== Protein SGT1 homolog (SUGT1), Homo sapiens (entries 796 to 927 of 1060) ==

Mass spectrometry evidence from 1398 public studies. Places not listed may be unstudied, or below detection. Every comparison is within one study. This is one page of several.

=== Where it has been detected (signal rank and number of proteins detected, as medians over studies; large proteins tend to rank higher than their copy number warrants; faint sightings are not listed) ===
• soleus muscle: #2800 of 4700 (2 studies, 1800 to 3700)
• perirhinal cortex: #2900 of 4900 (1 study)
• mammary xenograft tumor (Homo sapiens with Mus musculus): #3800 of 8100 (1 study)
• HCCLM3 cells: #3200 of 5800 (1 study)
• femoral artery: #2600 of 3600 (1 study)
• bile duct: #2900 of 4600 (1 study)
• OV231 cells: #3700 of 7200 (1 study)
• PEO1 cells: #4200 of 6300 (1 study)
• TIG-3 cells: #4300 of 6700 (1 study)

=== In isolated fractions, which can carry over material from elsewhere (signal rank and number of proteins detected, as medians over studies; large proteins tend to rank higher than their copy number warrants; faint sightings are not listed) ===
• brain, sarkosyl-insoluble fraction: #270 of 2500 (1 study)
• NCI-H358 cells in decellularized lung scaffold, extracellular matrix extract (Homo sapiens with Rattus norvegicus): #320 of 3000 (1 study)
• frontal cortex, extracellular matrix: #180 of 900 (1 study)
• fibroblasts, cytosol: #490 of 6100 (1 study)
• fibroblasts, cytosol (Homo sapiens with Murine respirovirus): #500 of 5900 (1 study)
• U937 cells, culture medium: #310 of 2100 (1 study)
• MDA-MB-231 cells, membranes: #460 of 4300 (1 study)
• Ewing sarcoma xenograft tumors, plasma membrane (Homo sapiens with Mus musculus): #350 of 1800 (1 study)
• IMR-90 cells, insoluble fraction: #710 of 7300 (1 study)
• MDA-MB-231 cells, cytosol: #560 of 4200 (1 study)
• K562 cells, lysosomal insoluble fraction: #520 of 3600 (1 study)
• HEK293F cells, cytoplasm: #670 of 5700 (1 study)
• BEAS-2B cells, cytoplasm: #550 of 3800 (1 study)
• iPSC-derived motor neurons, synaptosomes: #520 of 3300 (1 study)
• Jurkat cells, extracellular vesicles: #630 of 4600 (1 study)
• foreskin fibroblasts, cytoplasm: #720 of 5900 (1 study)
• BLaER1 cells, chromatin: #650 of 4800 (1 study)
• HEK293 cells, soluble fraction: #660 of 4300 (1 study)
• OE21 cells, culture medium: #350 of 1200 (1 study)
• HEK293 cells, cytosol: #610 of 3500 (1 study)
• frontal cortex, sarkosyl-insoluble fraction: #480 of 2100 (1 study)
• HEK293 cells, culture medium: #540 of 2500 (1 study)
• HCT116 cells, cytoplasm: #610 of 3000 (2 studies, 480 to 740)
• C91/PL cells, virions (Homo sapiens with Human T-lymphotropic virus 1): #510 of 2100 (1 study)
• MIA PaCa-2 cells, soluble fraction: #500 of 2000 (1 study)
• brain microvascular endothelial cells, culture medium: #480 of 1700 (1 study)
• K562 cells, NP-40-soluble fraction: #860 of 5400 (1 study)
• HEK293F cells, cytosol: #630 of 2900 (1 study)
• HUVEC, culture medium: #660 of 3100 (1 study)
• HNSCC cell lines, culture medium: #650 of 3000 (1 study)
• MOLM-14 cells, extracellular vesicles: #630 of 2800 (1 study)
• pancreatic cancer cell lines, cell surface: #710 of 3600 (1 study)
• PANC-1 cells, culture medium: #650 of 2800 (1 study)
• MDA-MB-231 cells, culture medium: #680 of 3000 (1 study)
• WI-26 fibroblasts, culture medium: #560 of 2000 (1 study)
• Huh7 cells, cytoplasm: #960 of 5700 (1 study)
• blood plasma, depleted of abundant proteins: #710 of 3100 (2 studies, 120 to 1300)
• LS1034 cells, culture medium: #980 of 5700 (1 study)
• IMR-90 cells, soluble fraction: #1100 of 7100 (1 study)
• naive pluripotent stem cells, chromatin: #1000 of 5600 (1 study)
• HCT116 cells, culture medium: #660 of 2400 (1 study)
• myotubes, culture medium: #700 of 2500 (1 study)
• MIA PaCa-2 cells, culture medium: #740 of 2500 (1 study)
• KG-1a cells, SMA-resistant membranes: #760 of 2700 (1 study)
• cancer-associated fibroblasts, culture medium: #1000 of 4100 (1 study)
• 16HBE14o- cells, microvesicles: #970 of 3800 (1 study)
• SU-DHL-5 cells, chromatin: #930 of 3400 (1 study)
• pancreatic cancer cell lines, culture medium: #1000 of 4100 (1 study)
• engineered vascular tissue, ECM-enriched extract (guanidine): #1400 of 7800 (1 study)
• engineered vascular tissue, soluble extract: #1500 of 8100 (1 study)
• HCT116 cells, membranes: #1000 of 3800 (1 study)
• spinal cord, synaptoneurosomes: #1300 of 5500 (1 study)
• cerebral cortex, synaptoneurosomes: #1300 of 5400 (1 study)
• HEK293T cells, microsomes: #1500 of 6400 (1 study)
• vascular smooth muscle cells, extracellular vesicles: #1100 of 3900 (1 study)
• SW480 cells, culture medium: #1300 of 5100 (1 study)
• colorectal cancer cell lines, culture medium: #1200 of 4100 (1 study)
• brain white matter, myelin: #1300 of 4600 (1 study)
• neuroblastoma xenograft, plasma membrane: #1300 of 4300 (1 study)
• HBEC34-KT cells, culture medium: #1400 of 5000 (1 study)
• angular gyrus, sarkosyl-insoluble fraction: #1900 of 7500 (1 study)

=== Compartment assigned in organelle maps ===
• cytosol: U2OS cells, Flp-In 293 cells, HFFF2 cells, HEK293 cells, THP-1 cells, iNeurons, HaCaT cells, iPSC-CMs, CFBE41o- cells, A549 cells

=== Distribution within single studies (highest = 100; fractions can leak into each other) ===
• Caki-1 cells 100, ACHN cells 63, Caki-2 cells 52, A-498 cells 50, down to ECRF24 cells 38
• HEL92.1.7 cells 100, MOLM-13 cells 99, SD-1 cells 97, U-937 cells 93, down to OCI-AML3 cells 28
• CCRF-SB cells 100, COG-LL-356h cells 87, CCRF-CEM cells 86, NALM-6 cells 84, down to MOLT-16 cells 37
• embryonic stem cells 100, foreskin fibroblasts 48, 2102Ep cells 32
• fractions of trophectoderm stem cells: whole 100, extracellular vesicles 34
• Huh7 cells 100, PLC/PRF/5 cells 85, SNU-387 cells 84, HLF cells 76, down to Hep3B cells 24
• Jurkat cells 100, SK-MEL-147 cells 79, NCI-H2030 cells 70, MCF7 cells 62, down to A431 cells 32
• SW1990 cells 100, HPAC cells 65, AsPC-1 cells 64, PANC-1 cells 55, down to MIA PaCa-2 cells 34
• K562 cells 100, Jurkat cells 97, HEK293 cells 70, A549 cells 63, down to LNCaP cells 7
• Huh7 cells 100, PH5CH-LTm cells 98, PH5CM-LTb1 cells 92, PLC/PRF/5 cells 85, down to Hep3B cells 24
• GIN28 cells membranes 100, astrocytes membranes 82, GIN31 cells membranes 66, GIN8 cells membranes 40
• PANC-1 and stellate cell co-culture 100, PANC-1 cells 91, pancreatic stellate cells 42
• A2780 cells 100, SK-OV-3 cells 93, IGROV1 cells 92, ES-2 cells 82, down to OVSAHO cells 28
• reticulocytes 100, bone marrow reticulocytes 45, red blood cells 24
• fractions of neural stem cells: cytosol 100, whole 82, nucleus 18
• NOMO-1 cells 100, K562 cells 50, MOLM-16 cells 47
• fractions of HEK293T cells: whole 100, microsomes 60, REEP5-positive ER membrane vesicles 43

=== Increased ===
• human 22Rv1 prostate cancer cells; PeS-9 (4 µM, 48 h) vs DMSO vehicle: 1.9x (n=3)
• primary B cells isolated from human peripheral blood and cultured; EBV infection (2 days) vs uninfected: 1.5x (n=3)
• primary B cells isolated from human peripheral blood and cultured; EBV infection (4 days) vs uninfected: 2.1x (n=3)
• primary B cells isolated from human peripheral blood and cultured; EBV infection (7 days) vs uninfected: 2x (n=3)
• primary B cells isolated from human peripheral blood and cultured; EBV infection (14 days) vs uninfected: 1.9x (n=3)
• primary B cells isolated from human peripheral blood and cultured; EBV infection (28 days) vs uninfected: 1.8x (n=3)
• human Calu-3 cells; SARS-CoV-2 infection (24 h) vs mock: 1.7x (n=3)
• formalin-fixed paraffin-embedded tissue from colorectal cancer patients; primary colorectal cancer tumour vs normal colon tissue: 1.6x (n=16)
• colon tissue of patients with metastatic colorectal cancer; primary colorectal carcinoma vs normal adjacent mucosa: 2.6x (n=4)
• urea-soluble insoluble fraction of human HEK293 cells transfected with huntingtin exon 1 constructs; Httex1 72Q vs Httex1 16Q: 3.8x (n=3)
• mitochondria isolated from human HEK293 cells; GTPBP8 knockout vs wild type: 1.6x (n=3)
• human induced pluripotent stem cells 201B7 vs human dermal fibroblasts HDF1388 in culture; iPSC 201B7 vs parental dermal fibroblasts: 1.6x (n=3)
• liver tissue of patients with metastatic colorectal cancer vs colon tissue of patients with metastatic colorectal cancer; liver metastasis vs normal adjacent colon mucosa: 2.2x (n=4)
• primary human myotubes differentiated in culture from skeletal muscle myoblasts in serum-free medium; IGF1 supplementation vs none, day 5 of differentiation: 1.5x (n=4)
• human SUM159 breast cancer cells; MZ1-resistant vs parental: 1.7x (n=4)
• formalin-fixed paraffin-embedded testis biopsies from men with azoospermia; Sertoli cell only syndrome vs obstructive azoospermia with normal spermatogenesis: 2.1x (n=9)
• tissue-engineered human veins; reconditioning with whole blood vs decellularized: 2x (n=15)

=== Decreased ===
• human 22Rv1 prostate cancer cells vs human RWPE-1 benign prostate epithelial cells; 22Rv1 prostate cancer cells vs benign RWPE-1 cells, both in MEM: 1.5x (n=3)
• human bone marrow-derived mesenchymal stromal cells expanded in culture; adipogenic differentiation (14 days) vs undifferentiated: 2.6x (n=5)
• human bone marrow reticulocytes vs human circulating reticulocytes isolated from peripheral blood; bone marrow (immature) reticulocytes vs circulating reticulocytes: 2.3x (n=4)
• 10-week cortical organoids differentiated from human induced pluripotent stem cells vs human induced pluripotent stem cells (UCLiOO017-A-1 line); cortical organoids (IDMA medium) vs undifferentiated iPSCs: 2.5x (n=3)
• 10-week cortical organoids differentiated from human induced pluripotent stem cells vs human induced pluripotent stem cells (UCLiOO017-A-1 line); cortical organoids (BrainPhys medium) vs undifferentiated iPSCs: 4.2x (n=3)
• cultured human cells; STM METTL3 inhibitor vs DMSO: 1.4x (n=4)
• normal human dermal fibroblasts cultured in vitro; conversion into adipocyte-like cells vs non-converted fibroblasts: 1.8x (n=6)
• human neocortex-derived neuroepithelial stem cell cultures; 60 days of differentiation vs undifferentiated stem cells: 1.8x (n=3)
• human EW-22 Ewing sarcoma cells with doxycycline-inducible EWSR1-FLI1 shRNA; doxycycline-induced EWSR1-FLI1 knockdown vs untreated: 1.5x (n=3)
• human EW-7 Ewing sarcoma cells with doxycycline-inducible EWSR1-FLI1 shRNA; doxycycline-induced EWSR1-FLI1 knockdown vs untreated: 2.3x (n=3)
• laser-microdissected epithelial cells from human fallopian tube lesions and high-grade serous carcinoma; p53 signature vs FOXJ1-negative epithelium: 1.7x (n=5)
• frontal cortex tissue homogenates from human donors; cerebral amyloid angiopathy vs non-demented controls (Braak 0-3): 1.6x (n=5)
• human HEK293 cells; MRPS27 knockout vs wild type: 1.8x (n=4)
• human HEK293T cells; TIMMDC1 knockout vs wild type: 1.6x (n=3)
• FBXO31-knockout human HEK293T cells carrying Shield-1-inducible DD-FLAG-FBXO31; FBXO31 D334N vs wild-type FBXO31, both induced with Shield-1 for 12 h: 2.1x (n=3)
• human hematopoietic stem cells cultured ex vivo; day 11 vs day 7 of culture: 1.6x (n=4)
• human induced pluripotent stem cells undergoing hepatogenic differentiation; day 12 of hepatogenic differentiation vs day 0 undifferentiated: 2.1x (n=4)
• human induced pluripotent stem cells undergoing hepatogenic differentiation; day 12 of HC3X differentiation vs day 0 undifferentiated: 2.9x (n=4)
• human induced pluripotent stem cells undergoing hepatogenic differentiation; day 20 of HC3X differentiation vs day 0 undifferentiated: 3.8x (n=4)
• human HT-29 colorectal adenocarcinoma cells; 25 µM mitragynine (24 h) vs DMSO vehicle: 1.7x (n=5)
• human imBMEP-A immortalized bone marrow erythroid progenitor cells; day 7 vs day 0 of differentiation: 1.5x (n=8)
• induced hepatocytes differentiated from human iPSCs in culture vs human induced pluripotent stem cells; induced hepatocytes vs iPSCs, both control: 1.8x (n=5)
• human hiPSC-derived Ngn2-induced neurons vs human hiPSCs; Ngn2-induced neurons (18 days) vs hiPSCs: 1.7x (n=2)
• H9 human embryonic stem cells differentiating into induced neurons by NGN2 induction; day 4 vs day 0 of neuronal differentiation: 1.3x (n=2)
• H9 human embryonic stem cells differentiating into induced neurons by NGN2 induction; day 6 vs day 0 of neuronal differentiation: 1.4x (n=2)
• H9 human embryonic stem cells differentiating into induced neurons by NGN2 induction; day 8 vs day 0 of neuronal differentiation: 1.3x (n=2)
• H9 human embryonic stem cells differentiating into induced neurons by NGN2 induction; day 10 vs day 0 of neuronal differentiation: 1.3x (n=2)